Bos taurus PLEKHG1 (Pleckstrin homology and RhoGEF domain containing G1)

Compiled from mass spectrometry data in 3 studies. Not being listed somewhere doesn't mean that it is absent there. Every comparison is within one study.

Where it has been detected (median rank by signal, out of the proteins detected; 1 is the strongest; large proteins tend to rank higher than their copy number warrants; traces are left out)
  oocytes  no. 540 of 840 (1 study)
  4-6 cell embryo  no. 950 of 1600 (1 study)
  embryo  no. 1100 of 1700 (1 study)